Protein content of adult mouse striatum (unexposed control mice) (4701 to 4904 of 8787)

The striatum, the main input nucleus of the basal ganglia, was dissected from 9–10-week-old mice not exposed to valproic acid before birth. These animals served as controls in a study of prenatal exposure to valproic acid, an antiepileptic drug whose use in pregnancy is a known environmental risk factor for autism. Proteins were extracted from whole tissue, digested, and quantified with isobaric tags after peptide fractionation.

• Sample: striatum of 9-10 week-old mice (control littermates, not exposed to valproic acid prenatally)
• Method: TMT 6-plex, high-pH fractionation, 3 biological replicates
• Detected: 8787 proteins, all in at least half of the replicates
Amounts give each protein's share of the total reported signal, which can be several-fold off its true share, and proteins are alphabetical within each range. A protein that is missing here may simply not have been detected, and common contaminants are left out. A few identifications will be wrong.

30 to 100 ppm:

| Gene name | Name |
| --- | --- |
| Abcg1 | ATP-binding cassette sub-family G member 1 |
| Abhd11 | sn-1-specific diacylglycerol lipase ABHD11 |
| Actbl2 | Beta-actin-like protein 2 |
| Adam15 | Disintegrin and metalloproteinase domain-containing protein 15 |
| Alg5 | Dolichyl-phosphate beta-glucosyltransferase |
| Amigo1 | Amphoterin-induced protein 1 |
| Arsa | Arylsulfatase A |
| Ascc1 | Activating signal cointegrator 1 complex subunit 1 |
| Asic4 | Acid-sensing ion channel 4 |
| Atp7a | Copper-transporting ATPase 1 |
| Bbs1 | BBSome complex member BBS1 |
| Bfar | Bifunctional apoptosis regulator |
| Brd7 | Bromodomain-containing protein 7 |
| Ccdc50 | Coiled-coil domain-containing protein 50 |
| Cnnm4 | Metal transporter CNNM4 |
| Cnot11 | CCR4-NOT transcription complex subunit 11 |
| Cnot4 | CCR4-NOT transcription complex subunit 4 |
| Cog2 | Conserved oligomeric Golgi complex subunit 2 |
| Cox18 | Cytochrome c oxidase assembly protein COX18, mitochondrial |
| Cox6a1 | Cytochrome c oxidase subunit 6A1, mitochondrial |
| Cps1 | Carbamoyl-phosphate synthase [ammonia], mitochondrial |
| Crnkl1 | Crooked neck-like protein 1 |
| Dapk3 | Death-associated protein kinase 3 |
| Dbr1 | Lariat debranching enzyme |
| Dctn5 | Dynactin subunit 5 |
| Dcun1d3 | DCN1-like protein 3 |
| Dcxr | L-xylulose reductase |
| Dis3l | DIS3-like exonuclease 1 |
| Dmac2l | ATP synthase subunit s, mitochondrial |
| Dmap1 | DNA methyltransferase 1-associated protein 1 |
| Dnaaf10 | Dynein axonemal assembly factor 10 |
| Ece1 | Endothelin-converting enzyme 1 |
| Eef1akmt2 | EEF1A lysine methyltransferase 2 |
| Efnb2 | Ephrin-B2 |
| Erap1 | Endoplasmic reticulum aminopeptidase 1 |
| Esf1 | ESF1 homolog |
| Fads2 | Acyl-CoA 6-desaturase |
| Fam98a | Protein FAM98A |
| Fbxo21 | F-box only protein 21 |
| Frs3 | Fibroblast growth factor receptor substrate 3 |
| Gab2 | GRB2-associated-binding protein 2 |
| Gabrd | Gamma-aminobutyric acid receptor subunit delta |
| Gbp7 | Guanylate-binding protein 7 |
| Gdpgp1 | GDP-D-glucose phosphorylase 1 |
| Gne | Bifunctional UDP-N-acetylglucosamine 2-epimerase/N-acetylmannosamine kinase |
| Gpr155 | Lysosomal cholesterol signaling protein |
| Gpr52 | G-protein coupled receptor 52 |
| Grb10 | Growth factor receptor-bound protein 10 |
| Grcc10 | Protein C10 |
| Gsg1l | Germ cell-specific gene 1-like protein |
| Gtf2b | Transcription initiation factor IIB |
| Hdac3 | Histone deacetylase 3 |
| Hddc3 | Guanosine-3',5'-bis(diphosphate) 3'-pyrophosphohydrolase MESH1 |
| Hdhd3 | Haloacid dehalogenase-like hydrolase domain-containing protein 3 |
| Hist1h2bp | Histone H2B type 1-P |
| Hlcs | Biotin--protein ligase |
| Hycc1 | Hyccin |
| Igf1r | Insulin-like growth factor 1 receptor |
| Iglon5 | IgLON family member 5 |
| Inpp5d | Phosphatidylinositol 3,4,5-trisphosphate 5-phosphatase 1 |
| Ints4 | Integrator complex subunit 4 |
| Ints9 | Integrator complex subunit 9 |
| Jmjd6 | Bifunctional arginine demethylase and lysyl-hydroxylase JMJD6 |
| Kcnk2 | Potassium channel subfamily K member 2 |
| Kdm5b | Lysine-specific demethylase 5B |
| Khdrbs2 | KH domain-containing, RNA-binding, signal transduction-associated protein 2 |
| Kptn | KICSTOR complex protein kaptin |
| Lamp2 | Lysosome-associated membrane glycoprotein 2 |
| Lpcat2 | Lysophosphatidylcholine acyltransferase 2 |
| Lpin2 | Phosphatidate phosphatase LPIN2 |
| Lrrc8b | Volume-regulated anion channel subunit LRRC8B |
| Lsm12 | Protein LSM12 |
| Lynx1 | Ly-6/neurotoxin-like protein 1 |
| Marchf5 | E3 ubiquitin-protein ligase MARCHF5 |
| Mars2 | Methionine--tRNA ligase, mitochondrial |
| Mavs | Mitochondrial antiviral-signaling protein |
| Mdp1 | Magnesium-dependent phosphatase 1 |
| Med24 | Mediator of RNA polymerase II transcription subunit 24 |
| Mepce | 7SK snRNA methylphosphate capping enzyme |
| Mettl3 | N(6)-adenosine-methyltransferase catalytic subunit METTL3 |
| Mien1 | Migration and invasion enhancer 1 |
| Miga2 | Mitoguardin 2 |
| Mindy1 | Ubiquitin carboxyl-terminal hydrolase MINDY-1 |
| Mon1a | Vacuolar fusion protein MON1 homolog A |
| Mrpl16 | Large ribosomal subunit protein uL16m |
| Mrpl24 | Large ribosomal subunit protein uL24m |
| Mrpl40 | Large ribosomal subunit protein mL40 |
| Mrpl53 | Large ribosomal subunit protein mL53 |
| Mrps18a | Large ribosomal subunit protein mL66 |
| Mrps25 | Small ribosomal subunit protein mS25 |
| Mrps33 | Small ribosomal subunit protein mS33 |
| Mrrf | Ribosome-recycling factor, mitochondrial |
| Mrto4 | mRNA turnover protein 4 homolog |
| Msto1 | Protein misato homolog 1 |
| Mtres1 | Mitochondrial transcription rescue factor 1 |
| Mtrr | Methionine synthase reductase |
| Myo9b | Unconventional myosin-IXb |
| Nanp | N-acylneuraminate-9-phosphatase |
| Ncbp3 | Nuclear cap-binding protein subunit 3 |
| Nipsnap3b | Protein NipSnap homolog 3B |
| Nkiras1 | NF-kappa-B inhibitor-interacting Ras-like protein 1 |
| Nol6 | Nucleolar protein 6 |
| Nphp1 | Nephrocystin-1 |
| Nqo2 | Ribosyldihydronicotinamide dehydrogenase [quinone] |
| Nras | GTPase NRas |
| Nsrp1 | Nuclear speckle splicing regulatory protein 1 |
| Nt5m | 5'(3')-deoxyribonucleotidase, mitochondrial |
| Nubpl | Iron-sulfur cluster transfer protein NUBPL |
| Nudt18 | 8-oxo-dGDP phosphatase NUDT18 |
| P2rx7 | P2X purinoceptor 7 |
| Palm3 | Paralemmin-3 |
| Panx2 | Pannexin-2 |
| Pcbp3 | Poly(rC)-binding protein 3 |
| Pcid2 | PCI domain-containing protein 2 |
| Pcmtd2 | Protein-L-isoaspartate O-methyltransferase domain-containing protein 2 |
| Pdgfrb | Platelet-derived growth factor receptor beta |
| Pes1 | Pescadillo homolog |
| Phc3 | Polyhomeotic-like protein 3 |
| Phf6 | PHD finger protein 6 |
| Phkg1 | Phosphorylase b kinase gamma catalytic chain, skeletal muscle/heart isoform |
| Phospho1 | Phosphoethanolamine/phosphocholine phosphatase |
| Pi4kb | Phosphatidylinositol 4-kinase beta |
| Pla2g7 | Platelet-activating factor acetylhydrolase |
| Plekhg5 | Pleckstrin homology domain-containing family G member 5 |
| Polb | DNA polymerase beta |
| Pqbp1 | Polyglutamine-binding protein 1 |
| Prkcz | Protein kinase C zeta type |
| Prmt9 | Protein arginine N-methyltransferase 9 |
| Prps2 | Ribose-phosphate pyrophosphokinase 2 |
| Psme4 | Proteasome activator complex subunit 4 |
| Psph | Phosphoserine phosphatase |
| Ptdss1 | Phosphatidylserine synthase 1 |
| Ptprr | Receptor-type tyrosine-protein phosphatase R |
| Q9CYI0 | Protein Njmu-R1 |
| Rab26 | Ras-related protein Rab-26 |
| Rab9a | Ras-related protein Rab-9A |
| Radil | Ras-associating and dilute domain-containing protein |
| Rassf8 | Ras association domain-containing protein 8 |
| Rbm12b2 | RNA-binding protein 12B-B |
| Rell2 | RELT-like protein 2 |
| Retreg1 | Reticulophagy regulator 1 |
| Retreg3 | Reticulophagy regulator 3 |
| Rfk | Riboflavin kinase |
| Rgma | Repulsive guidance molecule A |
| Rhpn2 | Rhophilin-2 |
| Rrm2b | Ribonucleoside-diphosphate reductase subunit M2 B |
| Rsl1d1 | Ribosomal L1 domain-containing protein 1 |
| Sar1b | Small COPII coat GTPase SAR1B |
| Scaf4 | SR-related and CTD-associated factor 4 |
| Sec24a | Protein transport protein Sec24A |
| Sez6l | Seizure 6-like protein |
| Sh3bp4 | SH3 domain-binding protein 4 |
| Skic8 | Superkiller complex protein 8 |
| Slc18a3 | Vesicular acetylcholine transporter |
| Slc25a33 | Solute carrier family 25 member 33 |
| Slc27a2 | Long-chain fatty acid transport protein 2 |
| Slc33a1 | Acetyl-coenzyme A transporter 1 |
| Slirp | SRA stem-loop-interacting RNA-binding protein, mitochondrial |
| Smap | Small acidic protein |
| Smarca1 | SWI/SNF-related matrix-associated actin-dependent regulator of chromatin subfamily A member 1 |
| Smarcd3 | SWI/SNF-related matrix-associated actin-dependent regulator of chromatin subfamily D member 3 |
| Smndc1 | Survival of motor neuron-related-splicing factor 30 |
| Snrpd3 | Small nuclear ribonucleoprotein Sm D3 |
| Snu13 | NHP2-like protein 1 |
| Snx9 | Sorting nexin-9 |
| Sod3 | Extracellular superoxide dismutase [Cu-Zn] |
| Sparc | SPARC |
| Sptlc1 | Serine palmitoyltransferase 1 |
| Srp9 | Signal recognition particle 9 kDa protein |
| Sst | Somatostatin |
| Stag1 | Cohesin subunit SA-1 |
| Strada | STE20-related kinase adapter protein alpha |
| Tbl1xr1 | F-box-like/WD repeat-containing protein TBL1XR1 |
| Tgs1 | Trimethylguanosine synthase |
| Thoc5 | THO complex subunit 5 homolog |
| Tm9sf2 | Transmembrane 9 superfamily member 2 |
| Tmem41b | Transmembrane protein 41B |
| Tmf1 | TATA element modulatory factor |
| Tnfaip3 | Tumor necrosis factor alpha-induced protein 3 |
| Tns2 | Tensin-2 |
| Toe1 | Target of EGR1 protein 1 |
| Tra2b | Transformer-2 protein homolog beta |
| Triap1 | TP53-regulated inhibitor of apoptosis 1 |
| Trim25 | E3 ubiquitin/ISG15 ligase TRIM25 |
| Trmt5 | tRNA (guanine(37)-N(1))-methyltransferase |
| Ttc19 | Tetratricopeptide repeat protein 19, mitochondrial |
| Tubgcp6 | Gamma-tubulin complex component 6 |
| Txlng | Gamma-taxilin |
| Txn2 | Thioredoxin, mitochondrial |
| U2af1 | Splicing factor U2AF 35 kDa subunit |
| Uaca | Uveal autoantigen with coiled-coil domains and ankyrin repeats |
| Ugdh | UDP-glucose 6-dehydrogenase |
| Usp48 | Ubiquitin carboxyl-terminal hydrolase 48 |
| Vwa5b1 | von Willebrand factor A domain-containing protein 5B1 |
| Wdr33 | pre-mRNA 3' end processing protein WDR33 |
| Wdr54 | WD repeat-containing protein 54 |
| Wwp2 | NEDD4-like E3 ubiquitin-protein ligase WWP2 |
| Xpr1 | Solute carrier family 53 member 1 |
| Xrcc5 | X-ray repair cross-complementing protein 5 |
| Yeats4 | YEATS domain-containing protein 4 |
| Yes1 | Tyrosine-protein kinase Yes |
| Ythdc1 | YTH domain-containing protein 1 |
| Zdhhc17 | Palmitoyltransferase ZDHHC17 |
| Zmym2 | Zinc finger MYM-type protein 2 |